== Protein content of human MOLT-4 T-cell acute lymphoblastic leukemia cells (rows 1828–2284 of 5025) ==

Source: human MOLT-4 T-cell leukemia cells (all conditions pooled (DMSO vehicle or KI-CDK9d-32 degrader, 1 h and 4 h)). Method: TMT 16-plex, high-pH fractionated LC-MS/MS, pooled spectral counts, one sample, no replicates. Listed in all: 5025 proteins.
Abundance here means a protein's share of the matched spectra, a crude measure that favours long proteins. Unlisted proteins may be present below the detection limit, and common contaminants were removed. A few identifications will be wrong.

WD repeat-containing protein 26 (WDR26): 0.015%; tRNA N6-adenosine threonylcarbamoyltransferase (OSGEP): 0.015%; Large ribosomal subunit protein mL39 (MRPL39): 0.015%; Lariat debranching enzyme (DBR1): 0.015%; Ataxin-3 (ATXN3): 0.015%; V-type proton ATPase subunit H (ATP6V1H): 0.015%; U6 snRNA-associated Sm-like protein LSm4 (LSM4): 0.015%; Glutaredoxin-1 (GLRX): 0.015%; Coiled-coil domain-containing protein 86 (CCDC86): 0.015%; Eukaryotic translation initiation factor 3 subunit K (EIF3K): 0.015%; Ras-related protein Rab-21 (RAB21): 0.015%; Non-structural maintenance of chromosomes element 3 homolog (NSMCE3): 0.015%; Glomulin (GLMN): 0.015%; Hydroxysteroid dehydrogenase-like protein 2 (HSDL2): 0.015%; DDRGK domain-containing protein 1 (DDRGK1): 0.015%; Methylated-DNA--protein-cysteine methyltransferase (MGMT): 0.015%; Probable ATP-dependent RNA helicase DDX41 (DDX41): 0.015%; Serine--tRNA ligase, mitochondrial (SARS2): 0.015%; Structural maintenance of chromosomes protein 6 (SMC6): 0.015%; Inosine triphosphate pyrophosphatase (ITPA): 0.015%; Partner of Y14 and mago (PYM1): 0.015%; Importin subunit alpha-5 (KPNA1): 0.015%; Condensin-2 complex subunit G2 (NCAPG2): 0.015%; Mitochondrial import receptor subunit TOM22 homolog (TOMM22): 0.015%; Nucleolar protein 58 (NOP58): 0.015%; STING ER exit protein (STEEP1): 0.015%; SH3 domain-binding glutamic acid-rich-like protein 3 (SH3BGRL3): 0.015%.
Charged multivesicular body protein 4a (CHMP4A): 0.015%; Oxysterol-binding protein-related protein 11 (OSBPL11): 0.015%; Prefoldin subunit 2 (PFDN2): 0.014%; DNA polymerase epsilon subunit 3 (POLE3): 0.014%; COP9 signalosome complex subunit 7b (COPS7B): 0.014%; Hydroxyacylglutathione hydrolase, mitochondrial (HAGH): 0.014%; Emerin (EMD): 0.014%; A-kinase anchor protein 9 (AKAP9): 0.014%; Polycomb protein SUZ12 (SUZ12): 0.014%; Diacylglycerol kinase alpha (DGKA): 0.014%; Kinetochore protein NDC80 homolog (NDC80): 0.014%; Cleavage stimulation factor subunit 2 (CSTF2): 0.014%; U2 small nuclear ribonucleoprotein B'' (SNRPB2): 0.014%; Nuclear envelope pore membrane protein POM 121C (POM121C): 0.014%; Microtubule nucleation factor SSNA1 (SSNA1): 0.014%; Survival of motor neuron-related-splicing factor 30 (SMNDC1): 0.014%; ATP synthase F(0) complex subunit g, mitochondrial (ATP5MG): 0.014%; Cytochrome b-c1 complex subunit 7 (UQCRB): 0.014%; Probable ATP-dependent RNA helicase DDX10 (DDX10): 0.014%; Sex comb on midleg-like protein 2 (SCML2): 0.014%; BOS complex subunit NCLN (NCLN): 0.014%; Small ribosomal subunit protein uS9m (MRPS9): 0.014%; Vesicular integral-membrane protein VIP36 (LMAN2): 0.014%; Peptidyl-prolyl cis-trans isomerase G (PPIG): 0.014%; PCNA-associated factor (PCLAF): 0.014%; Eukaryotic translation initiation factor 3 subunit M (EIF3M): 0.014%; Threonylcarbamoyl-AMP synthase (YRDC): 0.014%.
Deubiquitinase OTUD6B (OTUD6B): 0.014%; Ubiquitin-like protein 5 (UBL5): 0.014%; Rab3 GTPase-activating protein non-catalytic subunit (RAB3GAP2): 0.014%; Probable serine carboxypeptidase CPVL (CPVL): 0.014%; Zinc finger protein 148 (ZNF148): 0.014%; Acyl-coenzyme A thioesterase 9, mitochondrial (ACOT9): 0.014%; Uracil-DNA glycosylase (UNG): 0.014%; 3-ketoacyl-CoA thiolase, peroxisomal (ACAA1): 0.014%; Membrane-associated progesterone receptor component 1 (PGRMC1): 0.014%; E3 ubiquitin-protein ligase CBL (CBL): 0.014%; Protein ERGIC-53 (LMAN1): 0.014%; ADP-ribosylation factor-like protein 2 (ARL2): 0.014%; Mitogen-activated protein kinase 3 (MAPK3): 0.014%; Small acidic protein (SMAP): 0.014%; MMS19 nucleotide excision repair protein homolog (MMS19): 0.014%; Exocyst complex component 4 (EXOC4): 0.014%; La-related protein 4B (LARP4B): 0.014%; NAD(P)H-hydrate epimerase (NAXE): 0.014%; CWF19-like protein 1 (CWF19L1): 0.014%; Deoxynucleotidyltransferase terminal-interacting protein 2 (DNTTIP2): 0.014%; Coiled-coil domain-containing protein 6 (CCDC6): 0.014%; Mitochondrial import receptor subunit TOM34 (TOMM34): 0.014%; Leucine-rich repeat-containing protein 41 (LRRC41): 0.014%; N-alpha-acetyltransferase 25, NatB auxiliary subunit (NAA25): 0.014%; Vascular endothelial zinc finger 1 (VEZF1): 0.014%; Cell division cycle protein 27 homolog (CDC27): 0.014%; Transmembrane emp24 domain-containing protein 10 (TMED10): 0.014%.
Developmentally-regulated GTP-binding protein 2 (DRG2): 0.014%; Chromobox protein homolog 1 (CBX1): 0.014%; Caspase-3 (CASP3): 0.014%; Mothers against decapentaplegic homolog 2 (SMAD2): 0.014%; SLAIN motif-containing protein 2 (SLAIN2): 0.014%; N-acetylgalactosaminyltransferase 7 (GALNT7): 0.014%; ADP-ribose glycohydrolase OARD1 (OARD1): 0.014%; Polymerase delta-interacting protein 2 (POLDIP2): 0.014%; Denticleless protein homolog (DTL): 0.014%; L-aminoadipate-semialdehyde dehydrogenase-phosphopantetheinyl transferase (AASDHPPT): 0.014%; Kanadaptin (SLC4A1AP): 0.014%; CCA tRNA nucleotidyltransferase 1, mitochondrial (TRNT1): 0.014%; Integrator complex subunit 1 (INTS1): 0.014%; ETS-related transcription factor Elf-1 (ELF1): 0.014%; Sulfide:quinone oxidoreductase, mitochondrial (SQOR): 0.014%; DNA mismatch repair protein Msh3 (MSH3): 0.014%; Ras-related protein Rab-6A (RAB6A): 0.014%; Casein kinase II subunit alpha' (CSNK2A2): 0.014%; TRAF-type zinc finger domain-containing protein 1 (TRAFD1): 0.014%; Polyglutamine-binding protein 1 (PQBP1): 0.014%; Beta-hexosaminidase subunit beta (HEXB): 0.014%; Porphobilinogen deaminase (HMBS): 0.014%; Leukocyte surface antigen CD47 (CD47): 0.014%; Arginine and glutamate-rich protein 1 (ARGLU1): 0.014%; Coactosin-like protein (COTL1): 0.014%; Recombining binding protein suppressor of hairless (RBPJ): 0.014%; NF-X1-type zinc finger protein NFXL1 (NFXL1): 0.014%.
Protein TASOR (TASOR): 0.014%; ATP synthase F(0) complex subunit e, mitochondrial (ATP5ME): 0.014%; Ribosomal protein eL22-like (RPL22L1): 0.014%; Cytochrome c oxidase subunit 6C (COX6C): 0.014%; Putative RNA-binding protein Luc7-like 1 (LUC7L): 0.014%; Cystathionine beta-synthase (CBS): 0.014%; Leucine--tRNA ligase, mitochondrial (LARS2): 0.014%; Adipocyte plasma membrane-associated protein (APMAP): 0.014%; Serine/threonine-protein phosphatase 6 regulatory subunit 3 (PPP6R3): 0.014%; Nucleolar protein 9 (NOP9): 0.014%; Cytokine receptor-like factor 3 (CRLF3): 0.014%; Procollagen galactosyltransferase 1 (COLGALT1): 0.014%; COP9 signalosome complex subunit 5 (COPS5): 0.014%; Gamma-tubulin complex component 2 (TUBGCP2): 0.014%; Aminopeptidase B (RNPEP): 0.014%; Glutamine synthetase (GLUL): 0.014%; Ras-related protein Rab-1B (RAB1B): 0.014%; Phosphoenolpyruvate carboxykinase [GTP], mitochondrial (PCK2): 0.014%; Tyrosyl-DNA phosphodiesterase 1 (TDP1): 0.014%; ATP-dependent RNA helicase DDX18 (DDX18): 0.014%; Golgi reassembly-stacking protein 2 (GORASP2): 0.014%; Importin-4 (IPO4): 0.014%; Aldehyde dehydrogenase family 16 member A1 (ALDH16A1): 0.014%; Integrator complex subunit 3 (INTS3): 0.014%; Telomeric repeat-binding factor 2 (TERF2): 0.014%; Large ribosomal subunit protein mL62 (MRPL58): 0.014%; DNA replication complex GINS protein SLD5 (GINS4): 0.013%.
CTD small phosphatase-like protein 2 (CTDSPL2): 0.013%; Serine/threonine-protein phosphatase 2A activator (PTPA): 0.013%; FHF complex subunit HOOK interacting protein 2A (FHIP2A): 0.013%; DNA topoisomerase 3-alpha (TOP3A): 0.013%; Protein AAR2 homolog (AAR2): 0.013%; Small ribosomal subunit protein mS29 (DAP3): 0.013%; U6 snRNA-associated Sm-like protein LSm5 (LSM5): 0.013%; Polyadenylate-binding protein-interacting protein 2 (PAIP2): 0.013%; Metallothionein-2 (MT2A): 0.013%; Dr1-associated corepressor (DRAP1): 0.013%; Sodium/potassium-transporting ATPase subunit beta-3 (ATP1B3): 0.013%; TBC1 domain family member 4 (TBC1D4): 0.013%; Mitochondrial dicarboxylate carrier (SLC25A10): 0.013%; Glycerol-3-phosphate phosphatase (PGP): 0.013%; Ribosomal L1 domain-containing protein 1 (RSL1D1): 0.013%; Protein Wiz (WIZ): 0.013%; Receptor-interacting serine/threonine-protein kinase 1 (RIPK1): 0.013%; Sterile alpha motif domain-containing protein 9 (SAMD9): 0.013%; Geranylgeranyl transferase type-2 subunit alpha (RABGGTA): 0.013%; 4'-phosphopantetheine phosphatase (PANK4): 0.013%; Integrator complex subunit 13 (INTS13): 0.013%; KAT8 regulatory NSL complex subunit 3 (KANSL3): 0.013%; Zinc finger CCCH domain-containing protein 7B (ZC3H7B): 0.013%; Protein timeless homolog (TIMELESS): 0.013%; SH3 domain-containing kinase-binding protein 1 (SH3KBP1): 0.013%; Peptidyl-prolyl cis-trans isomerase NIMA-interacting 1 (PIN1): 0.013%; Adenosine 5'-monophosphoramidase HINT2 (HINT2): 0.013%.
Ragulator complex protein LAMTOR2 (LAMTOR2): 0.013%; Small ribosomal subunit protein eS4, Y isoform 1 (RPS4Y1): 0.013%; E3 ubiquitin-protein ligase ARIH1 (ARIH1): 0.013%; Exocyst complex component 6 (EXOC6): 0.013%; Ras-related protein Rab-18 (RAB18): 0.013%; PSME3-interacting protein (PSME3IP1): 0.013%; NADH dehydrogenase [ubiquinone] iron-sulfur protein 6, mitochondrial (NDUFS6): 0.013%; Programmed cell death protein 6 (PDCD6): 0.013%; Plastin-1 (PLS1): 0.013%; Mitogen-activated protein kinase 1 (MAPK1): 0.013%; Destrin (DSTN): 0.013%; 3'-5' exoribonuclease 1 (ERI1): 0.013%; Proteasome assembly chaperone 2 (PSMG2): 0.013%; DNA polymerase epsilon subunit 4 (POLE4): 0.013%; 7-dehydrocholesterol reductase (DHCR7): 0.013%; 2'-5'-oligoadenylate synthase 3 (OAS3): 0.013%; Mitochondrial import inner membrane translocase subunit TIM16 (PAM16): 0.013%; REST corepressor 1 (RCOR1): 0.013%; Set1/Ash2 histone methyltransferase complex subunit ASH2 (ASH2L): 0.013%; Tuftelin-interacting protein 11 (TFIP11): 0.013%; WD repeat-containing protein 11 (WDR11): 0.013%; Centrosomal protein of 41 kDa (CEP41): 0.013%; ARF GTPase-activating protein GIT2 (GIT2): 0.013%; Coronin-1C (CORO1C): 0.013%; Surfeit locus protein 6 (SURF6): 0.013%; UBX domain-containing protein 7 (UBXN7): 0.013%; Adenylyltransferase and sulfurtransferase MOCS3 (MOCS3): 0.013%.
RecQ-like DNA helicase BLM (BLM): 0.013%; Interferon-induced 35 kDa protein (IFI35): 0.013%; Forkhead box protein K1 (FOXK1): 0.013%; Triokinase/FMN cyclase (TKFC): 0.013%; RNA demethylase ALKBH5 (ALKBH5): 0.013%; THO complex subunit 6 (THOC6): 0.013%; Interferon regulatory factor 2-binding protein 2 (IRF2BP2): 0.013%; Zinc finger protein 830 (ZNF830): 0.013%; U3 small nucleolar ribonucleoprotein protein MPP10 (MPHOSPH10): 0.013%; RNA-binding protein with serine-rich domain 1 (RNPS1): 0.013%; Kinesin-like protein KIF13B (KIF13B): 0.013%; Arf-GAP domain and FG repeat-containing protein 1 (AGFG1): 0.013%; Translation initiation factor eIF2B subunit epsilon (EIF2B5): 0.013%; Dolichyl-diphosphooligosaccharide--protein glycosyltransferase subunit STT3B (STT3B): 0.013%; Nucleolar complex protein 3 homolog (NOC3L): 0.013%; NBAS subunit of NRZ tethering complex (NBAS): 0.013%; PHD finger protein 14 (PHF14): 0.013%; Superkiller complex protein 3 (SKIC3): 0.013%; ATP-dependent RNA helicase DHX29 (DHX29): 0.013%; Nonsense-mediated mRNA decay factor SMG8 (SMG8): 0.013%; Periphilin-1 (PPHLN1): 0.013%; Partitioning defective 3 homolog (PARD3): 0.013%; Cilia- and flagella-associated protein 298 (CFAP298): 0.013%; Ubiquitin carboxyl-terminal hydrolase 9X (USP9X): 0.013%; Ras-related protein Rab-35 (RAB35): 0.013%; 26S proteasome non-ATPase regulatory subunit 7 (PSMD7): 0.013%; Aladin (AAAS): 0.013%.
Sphingomyelin phosphodiesterase 4 (SMPD4): 0.013%; Eukaryotic translation initiation factor 1 (EIF1): 0.013%; Phospholipid hydroperoxide glutathione peroxidase GPX4 (GPX4): 0.013%; Bifunctional UDP-N-acetylglucosamine 2-epimerase/N-acetylmannosamine kinase (GNE): 0.013%; TRPM8 channel-associated factor 1 (TCAF1): 0.013%; E3 ubiquitin-protein ligase ARIH2 (ARIH2): 0.013%; RNA-binding protein 8A (RBM8A): 0.013%; NADH dehydrogenase [ubiquinone] iron-sulfur protein 4, mitochondrial (NDUFS4): 0.013%; Remodeling and spacing factor 1 (RSF1): 0.013%; Actin-related protein 2/3 complex subunit 4 (ARPC4): 0.013%; DDB1- and CUL4-associated factor 7 (DCAF7): 0.013%; Nucleoporin NUP35 (NUP35): 0.013%; Unhealthy ribosome biogenesis protein 2 homolog (URB2): 0.013%; Mitochondrial import inner membrane translocase subunit TIM14 (DNAJC19): 0.013%; Signal transducing adapter molecule 1 (STAM): 0.013%; ADP-ribosylation factor-like protein 6-interacting protein 4 (ARL6IP4): 0.013%; Cation-dependent mannose-6-phosphate receptor (M6PR): 0.013%; ATP-dependent 6-phosphofructokinase, liver type (PFKL): 0.013%; Cingulin (CGN): 0.013%; Ester hydrolase C11orf54 (C11orf54): 0.013%; Endoplasmic reticulum resident protein 44 (ERP44): 0.013%; E3 ubiquitin-protein ligase Itchy homolog (ITCH): 0.013%; NADH dehydrogenase [ubiquinone] 1 alpha subcomplex subunit 8 (NDUFA8): 0.013%; Probable rRNA-processing protein EBP2 (EBNA1BP2): 0.013%; Mannose-1-phosphate guanylyltransferase regulatory subunit alpha (GMPPA): 0.013%; Nucleoporin NDC1 (NDC1): 0.013%; Platelet-activating factor acetylhydrolase IB subunit alpha1 (PAFAH1B3): 0.013%.
Histone RNA hairpin-binding protein (SLBP): 0.013%; Small ribosomal subunit protein uS5m (MRPS5): 0.013%; Synaptosomal-associated protein 23 (SNAP23): 0.013%; Proteasome subunit beta type-10 (PSMB10): 0.013%; Diphosphoinositol polyphosphate phosphohydrolase 1 (NUDT3): 0.013%; Galectin-9 (LGALS9): 0.013%; Rab GDP dissociation inhibitor alpha (GDI1): 0.013%; Ribose-phosphate pyrophosphokinase 1 (PRPS1): 0.013%; SRSF protein kinase 1 (SRPK1): 0.013%; Retinal dehydrogenase 2 (ALDH1A2): 0.013%; Proteasome maturation protein (POMP): 0.013%; Palmitoyl-protein thioesterase ABHD10, mitochondrial (ABHD10): 0.013%; CD99 antigen (CD99): 0.013%; Multiple myeloma tumor-associated protein 2 (MMTAG2): 0.013%; Myeloid differentiation primary response protein MyD88 (MYD88): 0.013%; Coiled-coil domain-containing protein 43 (CCDC43): 0.013%; Actin-related protein 2/3 complex subunit 5-like protein (ARPC5L): 0.013%; CDK5 regulatory subunit-associated protein 3 (CDK5RAP3): 0.013%; Zinc finger protein 384 (ZNF384): 0.013%; Arginine/serine-rich coiled-coil protein 2 (RSRC2): 0.013%; U6 snRNA-associated Sm-like protein LSm6 (LSM6): 0.013%; Protein mago nashi homolog (MAGOH): 0.013%; Protein max (MAX): 0.013%; Calpain small subunit 1 (CAPNS1): 0.013%; Multifunctional methyltransferase subunit TRM112-like protein (TRMT112): 0.013%; Charged multivesicular body protein 5 (CHMP5): 0.013%; Histone-binding protein RBBP7 (RBBP7): 0.013%.
Eukaryotic translation elongation factor 1 epsilon-1 (EEF1E1): 0.013%; Acyl-protein thioesterase 1 (LYPLA1): 0.013%; Cytochrome c oxidase subunit 2 (MT-CO2): 0.013%; Ubiquitin carboxyl-terminal hydrolase isozyme L3 (UCHL3): 0.013%; Small ubiquitin-related modifier 1 (SUMO1): 0.013%; m7GpppN-mRNA hydrolase (DCP2): 0.013%; Ribonuclease H2 subunit C (RNASEH2C): 0.013%; Protein AF1q (MLLT11): 0.013%; Small ubiquitin-related modifier 2 (SUMO2): 0.013%; Nucleoplasmin-3 (NPM3): 0.013%; Enolase-phosphatase E1 (ENOPH1): 0.013%; Eukaryotic translation initiation factor 4E-binding protein 2 (EIF4EBP2): 0.013%; Myeloid-derived growth factor (MYDGF): 0.013%; Zinc-regulated GTPase metalloprotein activator 1A (ZNG1A): 0.013%; Probable cytosolic iron-sulfur protein assembly protein CIAO1 (CIAO1): 0.013%; Serine/threonine-protein kinase Chk2 (CHEK2): 0.013%; Rho-associated protein kinase 2 (ROCK2): 0.013%; AT-rich interactive domain-containing protein 1B (ARID1B): 0.013%; Sorting nexin-2 (SNX2): 0.013%; NEDD4-binding protein 2 (N4BP2): 0.013%; BUD13 homolog (BUD13): 0.013%; DnaJ homolog subfamily C member 10 (DNAJC10): 0.013%; Nucleolar protein 8 (NOL8): 0.013%; AT-rich interactive domain-containing protein 4B (ARID4B): 0.013%; Huntingtin (HTT): 0.013%; Ubiquitin carboxyl-terminal hydrolase 8 (USP8): 0.013%; Probable ATP-dependent RNA helicase DDX47 (DDX47): 0.013%.
Sorting nexin-3 (SNX3): 0.013%; Tether containing UBX domain for GLUT4 (ASPSCR1): 0.013%; Splicing factor YJU2 (YJU2): 0.013%; Endophilin-A2 (SH3GL1): 0.013%; Diphosphoinositol polyphosphate phosphohydrolase 3-beta (NUDT11): 0.013%; 60S ribosomal export protein NMD3 (NMD3): 0.013%; EF-hand domain-containing protein D2 (EFHD2): 0.013%; Condensin-2 complex subunit H2 (NCAPH2): 0.013%; Threonylcarbamoyladenosine tRNA methylthiotransferase (CDKAL1): 0.013%; Programmed cell death protein 4 (PDCD4): 0.013%; WAS/WASL-interacting protein family member 1 (WIPF1): 0.013%; Erlin-1 (ERLIN1): 0.013%; NF-kappa-B essential modulator (IKBKG): 0.013%; 28S rRNA (uridine-N(3))-methyltransferase (SPOUT1): 0.013%; Protein Mis18-alpha (MIS18A): 0.013%; Protein SDA1 homolog (SDAD1): 0.013%; Large ribosomal subunit protein mL66 (MRPS18A): 0.013%; Damage-control phosphatase ARMT1 (ARMT1): 0.013%; Histone deacetylase complex subunit SAP130 (SAP130): 0.013%; Uridine-cytidine kinase 2 (UCK2): 0.013%; Protein NEDD1 (NEDD1): 0.013%; Isoaspartyl peptidase/L-asparaginase (ASRGL1): 0.013%; Twinfilin-2 (TWF2): 0.013%; Protein MIX23 (MIX23): 0.013%; Zinc finger protein 24 (ZNF24): 0.013%; Exosome complex component RRP42 (EXOSC7): 0.013%; N-myc-interactor (NMI): 0.013%.
E3 ubiquitin-protein ligase RING1 (RING1): 0.013%; GA-binding protein alpha chain (GABPA): 0.013%; Gasdermin-D (GSDMD): 0.013%; Dipeptidyl peptidase 1 (CTSC): 0.013%; Translation initiation factor eIF2B subunit beta (EIF2B2): 0.013%; Crk-like protein (CRKL): 0.013%; Tyrosine-protein phosphatase non-receptor type 2 (PTPN2): 0.013%; NAD kinase 2, mitochondrial (NADK2): 0.013%; DNA polymerase delta subunit 3 (POLD3): 0.013%; Origin recognition complex subunit 2 (ORC2): 0.013%; Selenocysteine lyase (SCLY): 0.013%; Cyclin-dependent kinase 12 (CDK12): 0.013%; DNA-directed RNA polymerase III subunit RPC2 (POLR3B): 0.013%; Chaperone Ric-8A (RIC8A): 0.013%; Serine/threonine-protein kinase TAO3 (TAOK3): 0.013%; Regulator of nonsense transcripts 3B (UPF3B): 0.013%; Nucleoporin p58/p45 (NUP58): 0.013%; Nucleus accumbens-associated protein 1 (NACC1): 0.013%; Dynein axonemal assembly factor 10 (DNAAF10): 0.013%; DISP complex protein LRCH3 (LRCH3): 0.013%; Cytoskeleton-associated protein 2 (CKAP2): 0.013%; Nuclear inhibitor of protein phosphatase 1 (PPP1R8): 0.013%; Protein KRI1 homolog (KRI1): 0.013%; Protein transport protein Sec23A (SEC23A): 0.013%; PHD and RING finger domain-containing protein 1 (PHRF1): 0.013%; Endophilin-B1 (SH3GLB1): 0.013%; NF-kappa-B-repressing factor (NKRF): 0.013%.
Protein arginine N-methyltransferase 3 (PRMT3): 0.013%; LIM and senescent cell antigen-like-containing domain protein 1 (LIMS1): 0.013%; AMP deaminase 2 (AMPD2): 0.013%; Antigen peptide transporter 2 (TAP2): 0.013%; Large ribosomal subunit protein uL15m (MRPL15): 0.013%; RNA-binding protein 27 (RBM27): 0.013%; Brefeldin A-inhibited guanine nucleotide-exchange protein 1 (ARFGEF1): 0.013%; Rab GTPase-activating protein 1 (RABGAP1): 0.013%; Ribosomal RNA processing protein 1 homolog A (RRP1): 0.013%; Galactokinase (GALK1): 0.013%; Casein kinase I isoform alpha (CSNK1A1): 0.013%; Lymphocyte-specific protein 1 (LSP1): 0.013%; cAMP-dependent protein kinase type II-beta regulatory subunit (PRKAR2B): 0.013%; Zinc finger C3HC-type protein 1 (ZC3HC1): 0.013%; Translation initiation factor eIF2 assembly protein (CDC123): 0.013%; Lysine-specific demethylase PHF2 (PHF2): 0.013%; Nuclear valosin-containing protein-like (NVL): 0.013%; 3-hydroxy-3-methylglutaryl-coenzyme A reductase (HMGCR): 0.013%; Transcriptional regulator ATRX (ATRX): 0.013%; Ribosomal protein S6 kinase alpha-3 (RPS6KA3): 0.013%; Tubulin-specific chaperone E (TBCE): 0.013%; FYVE, RhoGEF and PH domain-containing protein 3 (FGD3): 0.013%; PCI domain-containing protein 2 (PCID2): 0.013%; Dynein axonemal assembly factor 5 (DNAAF5): 0.013%; HEAT repeat-containing protein 1 (HEATR1): 0.013%; Exocyst complex component 1 (EXOC1): 0.013%; Disco-interacting protein 2 homolog B (DIP2B): 0.013%.
Serine/threonine-protein phosphatase 6 regulatory subunit 1 (PPP6R1): 0.013%; Lysine-specific demethylase 9 (RSBN1): 0.013%; Serine/threonine-protein kinase VRK1 (VRK1): 0.012%; Small nuclear ribonucleoprotein Sm D1 (SNRPD1): 0.012%; DnaJ homolog subfamily B member 11 (DNAJB11): 0.012%; Small ribosomal subunit protein uS2m (MRPS2): 0.012%; Lysine-specific demethylase RSBN1L (RSBN1L): 0.012%; C2 domain-containing protein 5 (C2CD5): 0.012%; Activating signal cointegrator 1 complex subunit 3 (ASCC3): 0.012%; Trafficking protein particle complex subunit 8 (TRAPPC8): 0.012%; Metal-response element-binding transcription factor 2 (MTF2): 0.012%; U6 snRNA-associated Sm-like protein LSm3 (LSM3): 0.012%; Cell growth-regulating nucleolar protein (LYAR): 0.012%; DNA (cytosine-5)-methyltransferase 3A (DNMT3A): 0.012%; N-terminal kinase-like protein (SCYL1): 0.012%; DNA replication complex GINS protein PSF1 (GINS1): 0.012%; Poly(A)-specific ribonuclease PARN (PARN): 0.012%; Ubiquitin carboxyl-terminal hydrolase 19 (USP19): 0.012%; Coiled-coil domain-containing protein 88B (CCDC88B): 0.012%; RNA-binding protein 5 (RBM5): 0.012%; Protein CutA (CUTA): 0.012%; Protein MEMO1 (MEMO1): 0.012%; Very-long-chain enoyl-CoA reductase (TECR): 0.012%; G2 and S phase-expressed protein 1 (GTSE1): 0.012%; ADP-ribosylhydrolase ARH3 (ADPRS): 0.012%; Diablo IAP-binding mitochondrial protein (DIABLO): 0.012%; Polypyrimidine tract-binding protein 3 (PTBP3): 0.012%.
Bromodomain-containing protein 2 (BRD2): 0.012%; Actin-related protein 2/3 complex subunit 1A (ARPC1A): 0.012%; Peptidyl-prolyl cis-trans isomerase E (PPIE): 0.012%; Ubiquitin-conjugating enzyme E2 C (UBE2C): 0.012%; Outer kinetochore KNL1 complex subunit ZWINT (ZWINT): 0.012%; Quinone oxidoreductase-like protein 1 (CRYZL1): 0.012%; rRNA 2'-O-methyltransferase fibrillarin (FBL): 0.012%; Nucleolar GTP-binding protein 2 (GNL2): 0.012%; Peroxisomal acyl-coenzyme A oxidase 1 (ACOX1): 0.012%; GTP-binding protein Rheb (RHEB): 0.012%; Alpha- and gamma-adaptin-binding protein p34 (AAGAB): 0.012%; KH homology domain-containing protein 4 (KHDC4): 0.012%; Atlastin-2 (ATL2): 0.012%; GTPase IMAP family member 1 (GIMAP1): 0.012%; Nuclear speckle splicing regulatory protein 1 (NSRP1): 0.012%; Protein Njmu-R1 (C17orf75): 0.012%; ADP-ribosylation factor GTPase-activating protein 3 (ARFGAP3): 0.012%; E3 ubiquitin-protein ligase ZFP91 (ZFP91): 0.012%; Isochorismatase domain-containing protein 1 (ISOC1): 0.012%; Plasma membrane calcium-transporting ATPase 4 (ATP2B4): 0.012%; Dual specificity mitogen-activated protein kinase kinase 6 (MAP2K6): 0.012%; Protein HIRA (HIRA): 0.012%; Forkhead box protein K2 (FOXK2): 0.012%; Histone-lysine N-methyltransferase 2A (KMT2A): 0.012%; Tripartite motif-containing protein 26 (TRIM26): 0.012%; Cell division cycle protein 16 homolog (CDC16): 0.012%; Angio-associated migratory cell protein (AAMP): 0.012%.
Chromobox protein homolog 2 (CBX2): 0.012%; N-acetyltransferase ESCO2 (ESCO2): 0.012%; Cell division cycle-associated protein 2 (CDCA2): 0.012%; WD repeat-containing protein 74 (WDR74): 0.012%; Palladin (PALLD): 0.012%; Protein canopy homolog 3 (CNPY3): 0.012%; Rac GTPase-activating protein 1 (RACGAP1): 0.012%; Histone acetyltransferase KAT8 (KAT8): 0.012%; Probable cysteine--tRNA ligase, mitochondrial (CARS2): 0.012%; Vacuolar protein sorting-associated protein 18 homolog (VPS18): 0.012%; Phosphatidylinositol 3-kinase regulatory subunit alpha (PIK3R1): 0.012%; Transcription factor E2-alpha (TCF3): 0.012%; Exosome complex component RRP43 (EXOSC8): 0.012%; Annexin A3 (ANXA3): 0.012%; Coiled-coil domain-containing protein 12 (CCDC12): 0.012%; Protein SPT2 homolog (SPTY2D1): 0.012%; Periodic tryptophan protein 1 homolog (PWP1): 0.012%; 1,4-alpha-glucan-branching enzyme (GBE1): 0.012%; Antigen peptide transporter 1 (TAP1): 0.012%; High affinity cationic amino acid transporter 1 (SLC7A1): 0.012%; Transcription factor Sp1 (SP1): 0.012%; Leupaxin (LPXN): 0.012%; NADH dehydrogenase [ubiquinone] 1 alpha subcomplex subunit 2 (NDUFA2): 0.012%; Aflatoxin B1 aldehyde reductase member 2 (AKR7A2): 0.012%; Branched-chain-amino-acid aminotransferase, mitochondrial (BCAT2): 0.012%.